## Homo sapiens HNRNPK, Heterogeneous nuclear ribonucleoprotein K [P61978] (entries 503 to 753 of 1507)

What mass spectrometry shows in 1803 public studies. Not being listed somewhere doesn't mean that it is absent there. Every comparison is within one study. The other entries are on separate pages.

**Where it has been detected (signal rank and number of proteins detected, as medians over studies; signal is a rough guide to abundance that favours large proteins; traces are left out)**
• Huh7 cells (Homo sapiens with Dengue virus) | #63 of 1800 (1 study)
• A549 cells (Homo sapiens with Simian adenovirus Y25 with Severe acute respiratory syndrome coronavirus 2) | #120 of 6400 (1 study)
• transplanted colon organoids | #100 of 4700 (1 study)
• Purkinje cells | #86 of 3400 (1 study)
• tubulointerstitium | #53 of 1300 (1 study)
• melanoma | #130 of 7300 (3 studies, 81 to 170)
• WM239A cells | #130 of 7200 (1 study)
• coronary artery endothelial cells | #94 of 3900 (4 studies, 75 to 110)
• trophectoderm stem cells | #83 of 3000 (1 study)
• A673 cells | #120 of 5900 (2 studies, 36 to 200)
• skin fibroblasts | #94 of 3800 (9 studies, middle half 77 to 100)
• adipose-derived stem cells | #85 of 3100 (1 study)
• RERF-LC-KJ cells | #88 of 3300 (1 study)
• paraganglioma | #91 of 3500 (1 study)
• fibroblasts (Homo sapiens with human cytomegalovirus) | #130 of 6600 (1 study)
• dermal fibroblasts | #110 of 5300 (10 studies, middle half 80 to 180)
• iPSC-derived skeletal muscle cells | #53 of 1200 (1 study)
• medial ganglionic eminence | #43 of 760 (1 study)
• jejunal mucosa | #120 of 6400 (1 study)
• SW480 and SW620 cells | #95 of 3700 (1 study)
• LUHMES cells | #110 of 4700 (2 studies, 64 to 150)
• ES-2 cells | #110 of 4800 (1 study)
• trophoblast stem cells | #120 of 5200 (2 studies, 89 to 140)
• UPMM3 cells | #91 of 3200 (1 study)
• astrocytes (Homo sapiens with Severe acute respiratory syndrome coronavirus 2) | #120 of 5600 (1 study)
• pancreatic ductal adenocarcinoma cells | #61 of 1400 (1 study)
• tonsil | #96 of 3600 (2 studies, 42 to 150)
• synovial fibroblasts | #75 of 2200 (3 studies, 54 to 120)
• carotid artery | #75 of 2200 (1 study)
• osteosarcoma cells | #140 of 7100 (1 study)
• Caki-2 cells | #74 of 2100 (2 studies, 66 to 82)
• HFFF2 cells (Homo sapiens with Human betaherpesvirus 5) | #130 of 6800 (1 study)
• HFF-1 cells | #110 of 4700 (4 studies, 48 to 190)
• high-grade glioma | #96 of 3500 (2 studies, 46 to 150)
• SCC61 cells | #94 of 3300 (1 study)
• HFF-1 cells (Homo sapiens with Monkeypox virus) | #91 of 3000 (1 study)
• iPSC-derived retinal pigment epithelium | #140 of 7600 (1 study)
• ovarian carcinoma | #110 of 4400 (1 study)
• colorectal cancer organoids | #110 of 4600 (4 studies, 55 to 180)
• craniopharyngioma | #100 of 3600 (1 study)
• bone marrow mesenchymal progenitor cells | #98 of 3500 (1 study)
• urothelial tumoroids | #100 of 3800 (1 study)
• induced hepatocytes | #130 of 5900 (1 study)
• luminal progenitor cells | #130 of 5800 (1 study)
• THP-1 macrophages | #95 of 3200 (11 studies, middle half 71 to 140)
• HEK293T cells (Homo sapiens with Human immunodeficiency virus 1) | #48 of 800 (1 study)
• vertebra | #130 of 5700 (1 study)
• intrahepatic cholangiocarcinoma cell lines | #88 of 2700 (1 study)
• epithelium overlying fibroblastic foci | #86 of 2500 (1 study)
• BT40 cells | #120 of 4600 (1 study)
• UPMD2 cells | #98 of 3200 (1 study)
• iPSC-derived macrophages | #120 of 4500 (4 studies, 88 to 170)
• BT-20 cells | #140 of 6000 (2 studies, 110 to 160)
• endometrial organoids | #57 of 1100 (1 study)
• neural retina | #50 of 810 (1 study)
• lateral ganglionic eminence | #49 of 770 (1 study)
• midbrain organoids | #120 of 4400 (2 studies, 40 to 190)
• cartilage chondrocytes | #98 of 3100 (1 study)
• A549-hACE2 cells (Homo sapiens with Severe acute respiratory syndrome coronavirus 2) | #140 of 6700 (1 study)
• A549-hACE2 cells | #140 of 6700 (1 study)
• bone marrow mesenchymal stromal cells | #120 of 4800 (2 studies, 110 to 140)
• thyroid gland | #110 of 4000 (3 studies, 78 to 120)
• hippocampal graft (Homo sapiens with Mus musculus) | #160 of 7600 (1 study)
• giant cell tumor of bone cells | #150 of 7000 (1 study)
• T24 cells | #120 of 4400 (4 studies, 50 to 1400)
• epidermal keratinocytes | #97 of 2900 (3 studies, 79 to 150)
• ascending colon | #85 of 2300 (1 study)
• AGS cells | #130 of 5300 (3 studies, 31 to 140)
• proximal tubular epithelial cells | #140 of 6400 (1 study)
• keratinocytes | #120 of 4100 (6 studies, 62 to 280)
• placental villi (Homo sapiens with Zika virus) | #100 of 3200 (1 study)
• blastocyst | #140 of 5800 (1 study)
• bronchial epithelial cells (Homo sapiens with Severe acute respiratory syndrome-related coronavirus) | #130 of 5400 (1 study)
• HFFF-TERT fibroblasts (Homo sapiens with Human betaherpesvirus 5) | #150 of 7000 (2 studies)
• SK-MEL-239 cells | #120 of 4700 (1 study)
• Caki-1 cells | #86 of 2200 (3 studies, 45 to 520)
• NIH:OVCAR-3 cells | #130 of 4900 (1 study)
• exocrine pancreas | #140 of 5800 (2 studies, 62 to 220)
• WI-38 cells | #94 of 2500 (1 study)
• pancreatic islets | #130 of 4700 (3 studies, 25 to 140)
• HPNE cells | #96 of 2600 (2 studies, 69 to 120)
• mesenchymal stem cells | #130 of 4800 (4 studies, 120 to 170)
• metastatic tumor | #86 of 2100 (1 study)
• adrenal medulla | #93 of 2400 (1 study)
• bronchial epithelial cells (Homo sapiens with Severe acute respiratory syndrome coronavirus 2) | #140 of 5400 (1 study)
• glioblastoma tumor | #110 of 3100 (1 study)
• myotubes | #96 of 2500 (3 studies, 88 to 150)
• pericytes | #150 of 6500 (1 study)
• air-liquid interface bronchial epithelial cultures (Homo sapiens with Rhinovirus C) | #84 of 1900 (1 study)
• HFFF-TERT fibroblasts (Homo sapiens with Vaccinia virus) | #160 of 6900 (2 studies, 120 to 200)
• placenta | #77 of 1600 (3 studies, 70 to 98)
• THP-1 macrophages (Homo sapiens with Vaccinia virus) | #160 of 7200 (1 study)
• urothelial tumor cells | #120 of 3700 (1 study)
• myoblasts (Homo sapiens with Zika virus) | #110 of 3300 (1 study)
• outer foreskin | #48 of 600 (1 study)
• Tig120 fibroblasts | #120 of 3500 (1 study)
• UPMM2 cells | #110 of 3000 (1 study)
• dermal microvascular endothelial cells | #160 of 6700 (2 studies, 88 to 230)
• differentiated SH-SY5Y cells | #72 of 1300 (1 study)
• HFFF-TERT fibroblasts | #160 of 6900 (2 studies, 120 to 200)
• placental villi | #110 of 3200 (1 study)
• HK-2 cells (Homo sapiens with Severe acute respiratory syndrome coronavirus 2) | #130 of 4300 (1 study)
• monocyte-derived dendritic cells | #92 of 2100 (1 study)
• cytotrophoblast progenitor cells | #110 of 2900 (1 study)
• GSC456 glioblastoma stem cells | #170 of 7000 (1 study)
• podocytes | #100 of 2700 (2 studies, 87 to 120)
• patient-derived tumoroids | #160 of 6600 (1 study)
• foreskin fibroblasts | #110 of 3000 (3 studies, 88 to 520)
• myoblasts | #100 of 2700 (2 studies, 93 to 120)
• SiHa cells | #77 of 1400 (1 study)
• JJN-3 cells | #190 of 8400 (1 study)
• rectal cancer | #130 of 4000 (1 study)
• HMEC-1 cells | #120 of 3300 (1 study)
• bronchial epithelial cells | #120 of 3700 (3 studies, 110 to 140)
• intermediate monocytes | #130 of 4100 (1 study)
• QH cells | #120 of 3500 (1 study)
• alveolar type 2 epithelial cells | #110 of 2600 (1 study)
• colon mucosa | #130 of 3700 (4 studies, 120 to 140)
• endothelial cells | #110 of 2700 (2 studies, 27 to 190)
• fibroblasts (Homo sapiens with Human betaherpesvirus 5) | #170 of 6900 (1 study)
• CHME3 cells | #130 of 3800 (1 study)
• kidney cortex | #130 of 3600 (2 studies, 37 to 210)
• SW1990 cells | #180 of 7000 (1 study)
• triple-negative breast cancer cells | #100 of 2300 (1 study)
• CD4+CCR6+ T cells | #150 of 5000 (1 study)
• VL-17A cells | #170 of 6100 (1 study)
• testicular peritubular cells | #110 of 2600 (2 studies, 98 to 120)
• intestinal organoid monolayers (Homo sapiens with microbial community) | #170 of 6300 (1 study)
• H1944 cells | #110 of 2700 (1 study)
• renal proximal tubular epithelial cells | #190 of 7500 (1 study)
• cardiac microtissue | #120 of 3300 (1 study)
• lymph node | #97 of 2000 (1 study)
• HFFF2 cells | #180 of 6700 (1 study)
• urothelial cells | #190 of 7500 (1 study)
• MCF7-TR cells | #78 of 1300 (1 study)
• brown adipocytes | #120 of 3100 (1 study)
• pelvis | #160 of 5400 (1 study)
• hepatic stellate cells | #180 of 6400 (1 study)
• Huh7 cells (Homo sapiens with Zika virus) | #94 of 1800 (1 study)
• HCCLM3 cells | #170 of 5800 (1 study)
• urothelial cells (Homo sapiens with BK polyomavirus) | #190 of 7500 (1 study)
• renal proximal tubular epithelial cells (Homo sapiens with BK polyomavirus) | #190 of 7500 (1 study)
• head and neck squamous cell carcinoma tumor | #220 of 9200 (1 study)
• Huh7 cells (Homo sapiens with Poliovirus) | #95 of 1800 (1 study)
• cancer-associated fibroblasts | #180 of 6700 (2 studies, 110 to 260)
• subplate | #65 of 830 (1 study)
• lung adenocarcinoma cells | #170 of 5600 (3 studies, 130 to 2300)
• retinal pigment epithelium | #190 of 7100 (1 study)
• dorsal subventricular zone | #63 of 770 (1 study)
• jejunal enterocytes | #180 of 6200 (1 study)
• CD4+ CAR-T cells | #160 of 5100 (1 study)
• internal thoracic artery endothelial cells | #130 of 3000 (1 study)
• articular chondrocytes | #140 of 4000 (2 studies, 140 to 150)
• OVSAHO cells | #160 of 5000 (1 study)
• cardiac fibroblasts | #130 of 3200 (2 studies, 110 to 150)
• inner foreskin | #57 of 580 (1 study)
• colon | #120 of 2700 (11 studies, middle half 79 to 140)
• meibomian gland carcinoma cells | #150 of 3800 (1 study)
• AC16 cells (Homo sapiens with Severe acute respiratory syndrome coronavirus 2) | #160 of 4400 (1 study)
• pancreatic tumor | #170 of 5100 (4 studies, 69 to 200)
• PANC-1 and stellate cell co-culture | #110 of 2200 (1 study)
• lung alveoli | #100 of 1700 (1 study)
• KM12SM cells | #200 of 6700 (1 study)
• microglia | #210 of 7200 (1 study)
• embryoid bodies | #210 of 7200 (1 study)
• SK-N-SH cells (Homo sapiens with Severe acute respiratory syndrome coronavirus 2) | #170 of 4600 (1 study)
• KURAMOCHI cells | #170 of 5100 (1 study)
• cerebellar white matter | #73 of 890 (1 study)
• metastatic pancreatic ductal adenocarcinoma tumor | #200 of 7000 (1 study)
• C-33 A cells | #91 of 1400 (1 study)
• MSTO-211H spheroids | #47 of 360 (1 study)
• HCC38 cells | #78 of 960 (1 study)
• prostate | #130 of 2500 (5 studies, 120 to 250)
• prostate cancer organoids | #210 of 7100 (1 study)
• NCI-H929 cells | #230 of 8500 (1 study)
• HFFF-TERT fibroblasts (Homo sapiens with human cytomegalovirus) | #190 of 5800 (1 study)
• HaCaT cells (Homo sapiens with Human alphaherpesvirus 1) | #200 of 5800 (1 study)
• urinary bladder | #140 of 3100 (2 studies, 120 to 170)
• MKN45 cells | #130 of 2400 (1 study)
• glomerulus | #110 of 1600 (6 studies, 78 to 130)
• monocyte-derived macrophages | #150 of 3400 (11 studies, middle half 130 to 180)
• MCF7 and T47D cells | #230 of 7400 (1 study)
• RC-K8 cells | #240 of 7800 (1 study)
• breast lobules | #81 of 900 (1 study)
• colon goblet cells | #220 of 6800 (1 study)
• pelvis bone marrow | #200 of 5500 (1 study)
• iPSC-derived microglia | #190 of 4800 (4 studies, 140 to 230)
• lung microvascular endothelial cells | #190 of 4600 (1 study)
• cerebellum | #170 of 3700 (5 studies, 100 to 380)
• KMS-34 cells | #190 of 4700 (1 study)
• tumor interstitial fluid | #100 of 1400 (2 studies, 93 to 110)
• adipose tissue mast cells | #150 of 3000 (1 study)
• retina | #180 of 4100 (2 studies, 170 to 190)
• white blood cells | #130 of 2100 (2 studies, 56 to 200)
• fibroblasts (Homo sapiens with Murine respirovirus) | #240 of 7300 (1 study)
• IMR-90 cells | #250 of 7500 (1 study)
• HFE145 cells | #140 of 2400 (1 study)
• skin mast cells | #160 of 2900 (1 study)
• gingiva | #110 of 1400 (1 study)
• C3A cells | #170 of 3400 (1 study)
• MRC-5 cells | #170 of 3500 (3 studies, 120 to 280)
• mesangial cells | #240 of 6800 (1 study)
• ileal surface epithelium | #95 of 1100 (1 study)
• menstrual blood-derived mesenchymal stem cells | #110 of 1300 (1 study)
• ileum | #180 of 3500 (1 study)
• placenta barrier model | #250 of 7000 (1 study)
• hepatic progenitor cells | #170 of 3400 (1 study)
• thyroid | #130 of 1900 (3 studies, 110 to 270)
• fibroblastic foci | #130 of 2000 (2 studies, 110 to 160)
• mature scar | #110 of 1400 (1 study)
• KM12C cells | #250 of 6800 (1 study)
• medulla-derived Silk-Ovarioids | #73 of 580 (1 study)
• distal colon | #120 of 1600 (1 study)
• ovary | #180 of 3600 (2 studies, 82 to 280)
• intestine | #150 of 2400 (2 studies, 50 to 240)
• CHP-212 cells | #130 of 1900 (1 study)
• limbal epithelial stem cells | #200 of 4100 (1 study)
• monocyte-derived mature dendritic cells | #190 of 3900 (1 study)
• brain | #210 of 4700 (5 studies, 54 to 330)
• blood neutrophils | #180 of 3500 (10 studies, middle half 140 to 220)
• neutrophils | #170 of 3100 (4 studies, 150 to 330)
• duodenum | #110 of 1300 (2 studies, 110 to 120)
• kidney | #170 of 2700 (8 studies, middle half 140 to 310)
• HCC1937 cells | #210 of 4100 (1 study)
• circulating osteoprogenitor cells | #170 of 2900 (1 study)
• perirhinal cortex | #230 of 4900 (1 study)
• meningioma | #110 of 1100 (3 studies, 79 to 130)
• proximal colon | #130 of 1600 (1 study)
• breast | #160 of 2300 (6 studies, 110 to 590)
• bone marrow stromal cells | #170 of 2800 (2 studies, 52 to 300)
• lung | #180 of 2900 (10 studies, middle half 140 to 220)
• CaOV3 cells | #240 of 5000 (1 study)
• myospheres | #170 of 2500 (1 study)
• BJ fibroblasts | #170 of 2500 (1 study)
• K029A cells | #280 of 6600 (1 study)
• bone marrow reticulocytes | #140 of 1700 (1 study)
• epidermis | #150 of 1900 (5 studies, 74 to 280)
• coronary artery smooth muscle cells | #220 of 4000 (1 study)
• glomeruli | #99 of 790 (5 studies, 59 to 290)
• MRC-5 cells (Homo sapiens with Simian adenovirus Y25 with Severe acute respiratory syndrome coronavirus 2) | #270 of 5900 (1 study)
• choroid plexus organoids | #280 of 6300 (1 study)
• pleura | #260 of 5500 (1 study)
• pancreatic stroma | #160 of 2000 (1 study)
• NCI-H292 cells | #160 of 2000 (1 study)
• nasal mucosa | #180 of 2400 (2 studies, 110 to 240)
• alveoli | #130 of 1400 (1 study)
• colon submucosa/wall | #200 of 3000 (1 study)
• terminal ileum | #140 of 1500 (1 study)
• cortex-derived Silk-Ovarioids | #87 of 580 (1 study)
• upper respiratory tract swabs (Homo sapiens with Severe acute respiratory syndrome coronavirus 2) | #130 of 1200 (1 study)
• bone marrow mesenchymal stem cells | #230 of 4000 (3 studies, 180 to 430)